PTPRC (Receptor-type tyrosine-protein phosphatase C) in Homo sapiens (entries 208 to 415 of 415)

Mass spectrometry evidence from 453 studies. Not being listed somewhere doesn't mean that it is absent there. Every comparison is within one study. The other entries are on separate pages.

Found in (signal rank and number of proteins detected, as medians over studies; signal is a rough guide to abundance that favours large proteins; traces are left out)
  kidney  rank 1900 of 3700 (4 studies, 68 to 3200)
  temporal artery  rank 2000 of 4200 (1 study)
  occipital artery  rank 2100 of 4200 (1 study)
  H460 cells  rank 2600 of 6500 (1 study)
  iris  rank 1700 of 2800 (1 study)
  colorectal adenoma  rank 2300 of 5200 (2 studies, 2200 to 2500)
  aortic valve  rank 2000 of 3800 (1 study)
  Merkel cell carcinoma xenograft tumor (Homo sapiens with Mus musculus)  rank 3400 of 11000 (1 study)
  skeletal muscle  rank 2000 of 3700 (2 studies, 670 to 3400)
  jejunal mucosa  rank 2700 of 6400 (1 study)
  jejunal enterocytes  rank 2700 of 6200 (1 study)
  rectal cancer  rank 2200 of 4000 (1 study)
  white matter  rank 2900 of 6900 (1 study)
  sperm  rank 2500 of 5000 (3 studies, 1500 to 5700)
  ovarian carcinoma  rank 2400 of 4400 (1 study)
  CA1 region of hippocampus  rank 2700 of 5300 (1 study)
  pancreatic tumor epithelium  rank 2100 of 3200 (1 study)
  olfactory bulb  rank 2300 of 3300 (1 study)
  kidney tubulointerstitium  rank 3400 of 6800 (1 study)
  transplanted colon organoids  rank 2900 of 4700 (1 study)
  high-grade glioma  rank 2800 of 4600 (1 study)
  brainstem  rank 2700 of 4000 (1 study)
  pancreatic neuroendocrine neoplasm  rank 3500 of 7000 (1 study)
  right atrium  rank 3100 of 5200 (2 studies, 3000 to 3200)
  brain  rank 3400 of 6300 (1 study)
  left atrium  rank 3200 of 5300 (1 study)
  perirhinal cortex  rank 3100 of 4900 (1 study)
  cerebral cortex  rank 3500 of 6100 (2 studies, 3400 to 3600)
  substantia nigra  rank 3300 of 5200 (1 study)
  colon goblet cells  rank 3800 of 6800 (1 study)
  exocrine pancreas  rank 3600 of 5800 (2 studies, 3100 to 4100)
  OPM-2 cells  rank 4500 of 8100 (1 study)
  hippocampus  rank 3700 of 5300 (1 study)
  medulloblastoma  rank 4500 of 7700 (2 studies, 4300 to 4800)
  medulloblastoma tumor  rank 4900 of 8300 (1 study)
  myocardium  rank 4100 of 6000 (1 study)
  prefrontal cortex  rank 5800 of 8500 (1 study)

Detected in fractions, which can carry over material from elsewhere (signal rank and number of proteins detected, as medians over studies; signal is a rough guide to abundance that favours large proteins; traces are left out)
  BEL-1 cells, cell surface  rank 1 of 2300 (1 study)
  KOPN-8 cells, cell surface  rank 1 of 2100 (1 study)
  REH cells, cell surface  rank 2 of 2300 (1 study)
  THP-1 cells, cell surface  rank 1 of 540 (1 study)
  monocytes, cell surface  rank 1 of 500 (1 study)
  CD4+ T cells, cell surface  rank 1 of 420 (1 study)
  B cells, cell surface (Homo sapiens with Human gammaherpesvirus 4)  rank 1 of 410 (1 study)
  B cells, cell surface  rank 1 of 380 (1 study)
  B-ALL cell lines, cell surface  rank 2 of 750 (1 study)
  SEM cells, cell surface  rank 4 of 2400 (1 study)
  monocyte-derived macrophages, cell surface  rank 3 of 890 (1 study)
  CD14+ monocytes, cell surface  rank 3 of 500 (1 study)
  EBV B lymphoblastoid cells, cell surface  rank 10 of 2700 (1 study)
  regulatory T cells, extracellular vesicles  rank 6 of 840 (1 study)
  CD4+ T cells, extracellular vesicles  rank 7 of 1000 (1 study)
  natural killer cells, extracellular vesicles  rank 6 of 700 (1 study)
  BJAB cells, cell surface  rank 7 of 940 (1 study)
  primary NK cells, extracellular vesicles  rank 12 of 1700 (1 study)
  CD8+ T cells, extracellular vesicles  rank 8 of 580 (1 study)
  MOLM-14 cells, extracellular vesicles  rank 21 of 2800 (1 study)
  ARH-77 cells, cell surface  rank 23 of 2500 (1 study)
  appendix, lysosome-enriched fraction  rank 30 of 2100 (1 study)
  plasma cells, cell surface  rank 41 of 3500 (1 study)
  AMO-1 cells, cell surface  rank 44 of 2600 (3 studies, 35 to 57)
  PLB-985 cells, extracellular vesicles (Homo sapiens with Aspergillus fumigatus)  rank 35 of 1500 (1 study)
  PLB-985 cells, extracellular vesicles  rank 35 of 1500 (1 study)
  CD138+ myeloma plasma cells, cell surface  rank 34 of 510 (1 study)
  MOLM-13 cells, mitochondria  rank 75 of 2100 (1 study)
  SUP-B15 cells, cell surface  rank 83 of 2300 (1 study)
  myeloma cell lines, cell surface  rank 61 of 850 (1 study)
  A3.01 cells, extracellular vesicles  rank 60 of 770 (1 study)
  Jurkat cells, extracellular vesicles  rank 130 of 3100 (2 studies, 57 to 200)
  saliva, extracellular vesicles  rank 81 of 1100 (1 study)
  metastatic melanoma tissue, extracellular vesicles  rank 210 of 6000 (1 study)
  Jurkat cells, SMA-resistant membranes  rank 110 of 1500 (1 study)
  aortic valve, extracellular vesicles  rank 87 of 900 (1 study)
  apoptotic bodies, extracellular vesicles  rank 140 of 2200 (1 study)
  SupT1 cells, virions (Homo sapiens with Human immunodeficiency virus 1)  rank 67 of 370 (1 study)
  T cells, extracellular vesicles  rank 85 of 560 (1 study)
  carotid atherosclerotic plaque, extracellular vesicles  rank 110 of 980 (2 studies, 100 to 130)
  KE-37 cells, centrosomes  rank 200 of 3000 (1 study)
  blood serum, depleted of abundant proteins  rank 140 of 1100 (2 studies, 69 to 200)
  MDS-L cells, nucleus  rank 260 of 2400 (1 study)
  bone marrow, extracellular vesicles  rank 170 of 950 (1 study)
  lung, extracellular vesicles  rank 270 of 1800 (1 study)
  C91/PL cells, virions (Homo sapiens with Human T-lymphotropic virus 1)  rank 300 of 2100 (1 study)
  HL-60 cells, SMA-resistant membranes  rank 250 of 1400 (1 study)
  bronchoalveolar lavage fluid, depleted of abundant proteins  rank 280 of 1700 (1 study)
  myeloma plasma cells, cell surface  rank 310 of 2000 (1 study)
  blood plasma, depleted of abundant proteins  rank 230 of 1100 (3 studies, 110 to 270)
  neutrophils, neutrophil extracellular traps  rank 180 of 640 (1 study)
  wound fluid, peptide fraction (<30 kDa filtrate)  rank 210 of 840 (1 study)
  RPMI 8226 cells, cell surface  rank 420 of 2900 (2 studies, 280 to 560)
  monocyte-derived macrophages, culture medium  rank 240 of 930 (1 study)
  circulating angiogenic cells, culture medium  rank 280 of 1100 (1 study)
  white matter, extracellular vesicles  rank 510 of 3500 (1 study)
  K562 cells, NP-40-soluble fraction  rank 640 of 5400 (1 study)
  hemodialysis filter membrane eluate, eluate  rank 300 of 1000 (1 study)
  blood plasma, extracellular vesicles  rank 450 of 2100 (2 studies, 180 to 720)
  3D bone model, culture medium  rank 460 of 2300 (1 study)
  ascites, extracellular vesicles  rank 410 of 1500 (1 study)
  K562 cells, mitochondria  rank 610 of 3100 (1 study)
  K562 cells, lysosomes  rank 760 of 3700 (1 study)
  KG-1a cells, SMA-resistant membranes  rank 780 of 2700 (1 study)

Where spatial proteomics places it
  plasma membrane  THP-1 cells

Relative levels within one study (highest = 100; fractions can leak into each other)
  haematopoietic and lymphoid cancer cell lines 100, autonomic ganglia cancer cell lines 57, biliary tract cancer cell lines 8, liver cancer cell lines 6, down to thyroid cancer cells 3
  Kupffer cells 100
  KOPN-8 cells cell surface 100, BEL-1 cells cell surface 91, REH cells cell surface 75, SEM cells cell surface 52, down to RS4;11 cells cell surface 1
  RS4;11 cells 100, OCI-AML2 cells 97, KG-1a cells 90, OCI-AML3 cells 74, down to Kasumi-1 cells 10
  TALL-104 cells 100, COG-LL-317 cells 77, CCRF-CEM cells 62, MOLT-13 cells 60, down to SUP-B15 cells 7
  stromal vascular fraction 100, white adipose tissue 12
  Jurkat cells 100, K562 cells 29
  H929 cells extracellular vesicles 100, U266 cells extracellular vesicles 1
  Jurkat cells 100, K562 cells 20, U2OS cells 1, HEK293 cells 1, down to A549 cells 1
  gastric tumor tissue immune cells 100, gastric tumor stroma 36, gastric tumor tissue 10

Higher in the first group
  TGS1 knockdown vs control shRNA [human acute myeloid leukaemia cells]: 1.9x (n=3)
  Crohn's disease affected area vs control [ascending colon biopsies from pediatric patients]: 2.6x (n=32)
  ulcerative colitis affected area vs control [ascending colon biopsies from pediatric patients]: 2.8x (n=30)
  7 days storage vs immediate processing, citrate tube [large extracellular vesicles isolated from blood plasma of healthy adults]: 6.8x (n=3)
  c9+FTLD-TDP vs healthy control [brain tissue from human donors]: 1.7x (n=10)
  hESC-macrophage engraftment vs no macrophages, day 3 [engineered cardiac microtissues from human embryonic stem cell-derived cardiomyocytes and fibroblasts]: quantified only in Macrophage day 3 (n=7)
  TWS119 (7 µmol/L) vs DMSO [chronically stimulated human primary CD8+ T cells expanded in culture]: 1.9x (n=3)
  inflamed Crohn's disease vs non-IBD control [colon mucosa from surgical resections of humans]: 1.8x (n=8)
  cerebral amyloid angiopathy vs non-demented controls (Braak 0-3) [frontal cortex tissue homogenates from human donors]: 1.6x (n=5)
  TM9SF2 knockdown vs non-targeting shRNA control [human H460 lung cancer cells]: 1.7x (n=3)
  ATRA (10 µM, 72 h) vs no ATRA, wild type [human HL-60 cells]: 3.5x (n=2)
  aneurysm tissue without thrombus vs control aorta [infrarenal abdominal aorta tissue from human adults]: 24x (n=5)
  IFNγ plus LPS (48 h) vs untreated [macrophages differentiated from human induced pluripotent stem cells]: 1.7x (n=3)
  IFNγ plus LPS vs IL-4 (48 h) [macrophages differentiated from human induced pluripotent stem cells]: 2.3x (n=3)
  activation for 18 h vs unstimulated [human Jurkat T cells]: 1.7x (n=3)
  polyomavirus BK nephropathy vs stable graft function control [formalin-fixed paraffin-embedded kidney transplant biopsies from patients]: quantified only in BK nephropathy (n=5, technical repeats)
  lymphocyte-rich hepatocellular carcinoma vs adjacent normal tissue [formalin-fixed paraffin-embedded liver tissue from patients with hepatocellular carcinoma]: 3.7x (n=13)
  severe alcohol-related hepatitis vs healthy liver [RIPA-soluble protein fraction of human liver tissue]: 4.1x (n=11)
  severe alcohol-related hepatitis vs alcohol-related cirrhosis [RIPA-soluble protein fraction of human liver tissue]: 2.3x (n=12)
  autoimmune hepatitis vs metabolic dysfunction-associated steatotic liver disease [liver tissue of adults]: 1.7x (n=15)
  classical Hodgkin lymphoma cells vs germinal centre B cells [laser-microdissected cells from FFPE lymph node tissue of a patient with composite lymphoma]: 2.3x (n=4, technical repeats)
  classical Hodgkin lymphoma cells vs small lymphocytic lymphoma cells [laser-microdissected cells from FFPE lymph node tissue of a patient with composite lymphoma]: 2.7x (n=4, technical repeats)
  CAF-induced MDSC vs immature dendritic cells [monocyte-derived myeloid cells from healthy human blood donors]: 1.6x (n=3)
  skin incision vs contralateral non-incised skin [skin biopsies of human volunteers]: 2.7x (n=21)
  2 days after wounding vs 1 day after wounding [full-thickness skin biopsies from leg wounds of healthy older adults]: 2.3x (n=14)
  7 days after wounding vs 1 day after wounding [full-thickness skin biopsies from leg wounds of healthy older adults]: 1.7x (n=14)
  periprosthetic joint infection vs non-infectious arthroplasty failure [sonicate fluid from arthroplasty components removed at revision surgery from people]: 2.4x (n=24)
  DOT1L inhibitor vs DMSO [human SU-DHL-6 diffuse large B cell lymphoma cells]: 1.6x (n=4)
  persistent eye pain vs no pain 3 months after refractive surgery [tears collected with Schirmer strips from adults 3 months after refractive surgery (LASIK or PRK)]: 1.5x (n=16)
  semantic dementia vs non-demented controls [laser-microdissected grey matter of temporal cortex from human post-mortem brain]: 1.5x (n=22)
  LPS (100 ng/ml, 24 h) vs untreated [human THP-1 monocytic cells]: 1.8x (n=3)
  TNF plus cycloheximide (4 h) vs before treatment [culture supernatant of human THP-1 cells]: 12x (n=4)
  TNF plus cycloheximide (24 h) vs before treatment [culture supernatant of human THP-1 cells]: 12x (n=4)
  MVA infection (12 h) vs mock-infected (12 h) [PMA-differentiated human THP-1 macrophages]: 1.5x (n=2)
  MVA infection with cytosine arabinoside (12 h) vs mock-infected (12 h) [PMA-differentiated human THP-1 macrophages]: 1.4x (n=2)
  PMA-differentiated M0 macrophages vs undifferentiated THP-1 monocytes [PMA-differentiated human THP-1 macrophages vs human THP-1 cells]: 1.8x (n=3)
  prostratin vs untreated [human U1 promonocytic cells latently infected with HIV-1]: 1.6x (n=3)
  reconditioning with whole blood vs decellularized [tissue-engineered human veins]: 1.7x (n=15)

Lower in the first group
  gefitinib (48 h) vs untreated, both with control siRNA [human A431 epidermoid carcinoma cells]: 1.7x (n=3)
  adrenocortical tumour vs normal adrenal tissue [adrenal gland tissue from children]: 1.6x (n=32)
  EBV infection (2 days) vs uninfected [primary B cells isolated from human peripheral blood and cultured]: 1.7x (n=3)
  EBV infection (4 days) vs uninfected [primary B cells isolated from human peripheral blood and cultured]: 3.2x (n=3)
  EBV infection (7 days) vs uninfected [primary B cells isolated from human peripheral blood and cultured]: 4.2x (n=3)
  EBV infection (14 days) vs uninfected [primary B cells isolated from human peripheral blood and cultured]: 5.1x (n=3)
  EBV infection (28 days) vs uninfected [primary B cells isolated from human peripheral blood and cultured]: 6.3x (n=3)
  48 h after BCR stimulation vs before stimulation [primary chronic lymphocytic leukemia B cells from peripheral blood of patients, cultured ex vivo]: 1.8x (n=6)
  96 h after BCR stimulation vs before stimulation [primary chronic lymphocytic leukemia B cells from peripheral blood of patients, cultured ex vivo]: 1.9x (n=6)
  primary colorectal carcinoma vs normal adjacent mucosa [colon tissue of patients with metastatic colorectal cancer]: 2.2x (n=4)
  polychromatophilic stage vs late basophilic stage [FACS-sorted erythroid cells from in vitro differentiation of human CD34+ hematopoietic stem and progenitor cells]: 1.8x (n=4)
  STIL vs FOXJ1-negative epithelium [laser-microdissected epithelial cells from human fallopian tube lesions and high-grade serous carcinoma]: 1.7x (n=8)
  invasive carcinoma vs FOXJ1-negative epithelium [laser-microdissected epithelial cells from human fallopian tube lesions and high-grade serous carcinoma]: 2.3x (n=6)
  CDS2 knockout vs control sgRNA [human K562 leukemia cells]: 1.5x (n=4)
  ATP6V1E1 knockdown vs non-targeting control [lysosomes isolated by Lyso-IP from human K562 CRISPRi cells (total lysosomal extract)]: 1.7x (n=3)
  LIN28A shRNA knockdown vs scrambled shRNA [human imatinib-resistant ImR K562 cells transduced with shRNA]: 1.3x (n=3)
  liver metastasis vs normal adjacent colon mucosa [liver tissue of patients with metastatic colorectal cancer vs colon tissue of patients with metastatic colorectal cancer]: 3.1x (n=4)
  M1 macrophages vs monocytes [monocyte-derived myeloid cells from healthy human blood donors vs monocytes from healthy human blood donors]: 1.5x (n=3)
  M2 macrophages vs monocytes [monocyte-derived myeloid cells from healthy human blood donors vs monocytes from healthy human blood donors]: 2.6x (n=3)
  interferon gamma (M1 polarisation) vs M-CSF-only control [surface proteins of human monocyte-derived macrophages differentiated in culture from CD14+ blood monocytes]: 1.8x (n=2)
  interleukin-4 (M2a polarisation) vs M-CSF-only control [surface proteins of human monocyte-derived macrophages differentiated in culture from CD14+ blood monocytes]: 2.3x (n=2)
  PAR2 agonist AC 264613 (100 µM, 3 h) vs untreated [neutrophil extracellular traps released by human blood neutrophils]: 3.3x (n=3)
  DOT1L inhibitor plus EZH2 inhibitor vs DMSO [human OCI-Ly18 diffuse large B cell lymphoma cells]: 1.5x (n=4)
  day 3 vs day 0 of neuronal induction, 2D culture [human ReNcell neural stem cells differentiated into neurons]: 1.6x (n=2)
  day 8 vs day 0 of neuronal induction, 2D culture [human ReNcell neural stem cells differentiated into neurons]: 3.7x (n=2)
  day 18 vs day 0 of neuronal induction, 2D culture [human ReNcell neural stem cells differentiated into neurons]: 3.3x (n=2)
  chronic vs acute stimulation at day 6 [in vitro stimulated primary human T cells]: 2.1x (n=3)
  chronic vs acute stimulation at day 8 [in vitro stimulated primary human T cells]: 2.8x (n=3)
  DON plus prostratin vs untreated [human U937 promonocytic cells]: 1.5x (n=3)

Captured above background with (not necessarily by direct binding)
  Kv1.3-TurboID fusion pull-down vs non-TurboID control pull-down [streptavidin pull-downs of biotinylated proteins from human Jurkat T cells]: 13x (n=3)
  StcE E447D pull-down vs unenriched lysate [StcE E447D mucin pull-downs from human K562 leukemia cell lysate vs human K562 leukemia cell lysate]: 470x (n=3)
  galectin-9 IP vs isotype IgG IP [anti-galectin-9 immunoprecipitates from human monocyte-derived dendritic cells vs anti-IgG isotype control immunoprecipitates from human monocyte-derived dendritic cells]: 48x (n=3)
  surface biotinylation pull-down vs non-biotinylated control [KMT2A-rearranged B-cell precursor acute lymphoblastic leukemia patient-derived xenograft cells isolated from spleens of NSG mice]: quantified only in Biotinylated (n=11)
  anti-phospho-STAT3 (Y705) pull-down vs IgG control pull-down, scrambled siRNA [pull-downs from human primary CD4+ T cells differentiated in culture into Th17 cells]: quantified only in Scrambled pSTAT3 (n=4)

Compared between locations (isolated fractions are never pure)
  adipocyte-fraction EVs vs stromal vascular fraction EVs [Homo sapiens extracellular vesicles]: 6.8x lower (n=11)
  primary adipocytes vs stromal vascular fraction [Homo sapiens]: 12x lower (n=7)
  density fraction 7 (mitochondria-enriched EVs) vs fraction 4 (endo-lysosomal-enriched EVs) [extracellular vesicles isolated by density gradient from postmortem brain tissue of individuals with Alzheimer's disease]: 2.1x lower (n=8)
  density fraction 8 vs fraction 1 [extracellular vesicles isolated by density gradient from postmortem brain tissue of individuals with Alzheimer's disease]: 1.8x lower (n=5)
  immune-enriched vs tumor-enriched cellular neighborhood [archival FFPE triple-negative breast cancer tissue, laser-microdissected cellular neighborhoods]: 19x higher (n=4)
  membrane/organelle fraction vs cytosol, resting cells [Homo sapiens CD4+ T cells]: 4.2x higher (n=3)
  FOXJ1-positive vs FOXJ1-negative epithelium [laser-microdissected epithelial cells from human fallopian tube lesions and high-grade serous carcinoma]: 3.8x lower (n=25)
  fibroblastic foci vs IPF alveoli [laser-capture microdissected formalin-fixed lung tissue from humans]: 2.4x higher (n=12)
  30,000 g pellet vs 10,000 g pellet [extracellular vesicles from conditioned medium of human Jurkat cells]: 1.8x higher (n=3)
  100,000 g pellet vs 10,000 g pellet [extracellular vesicles from conditioned medium of human Jurkat cells]: 2.1x higher (n=3)
  left atrium vs left ventricle [human heart tissue biopsies from patients undergoing mitral valve surgery]: 2.5x higher (n=3)
  low-density vs normal-density neutrophils, both from G-CSF-treated donors [Homo sapiens]: 3.8x lower (n=6)
  low-density vs normal-density neutrophils, both after surgery [Homo sapiens]: 2.1x lower (n=4)
  stroma vs tumor epithelium [Homo sapiens]: 2.9x higher (n=15)
  RS4;11 B-ALL cells vs EBV B lymphoblastoid cells [Homo sapiens cell surface]: 510x lower (n=3)
  whole adipose tissue vs stromal vascular fraction [Homo sapiens]: 7.1x lower (n=7)

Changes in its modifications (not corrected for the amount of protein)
  S1299 phosphorylation (P08575): 30 min anti-IgM stimulation vs unstimulated, both with DMSO solvent [human BL-2 Burkitt lymphoma cells]: 1.8x higher (n=2)
  S1299 phosphorylation (P08575): activation for 15 min vs unstimulated [human Jurkat T cells]: 5.3x higher (n=3)
  S1299 phosphorylation (P08575): SCF (8 min) vs untreated [human skin-derived mast cells cultured from skin]: 11x higher (n=3)
  S1299 phosphorylation (P08575): SCF (30 min) vs untreated [human skin-derived mast cells cultured from skin]: 18x higher (n=3)
  S1299 phosphorylation (P08575): SCF (8 min) vs untreated [human skin-derived mast cells cultured from foreskin tissue]: 11x higher (n=3)
  S1299 phosphorylation (P08575): SCF (30 min) vs untreated [human skin-derived mast cells cultured from foreskin tissue]: 18x higher (n=3)
  S1299 phosphorylation (P08575): lipid-tethered Siglec-9 glycopolypeptide vs vehicle, both with LPS for 5 min [CMAS knockout THP-1 macrophages stimulated with LPS]: 1.4x higher (n=3)
  S975 phosphorylation (P08575): activation for 6 h vs unstimulated [human Jurkat T cells]: 1.8x higher (n=3)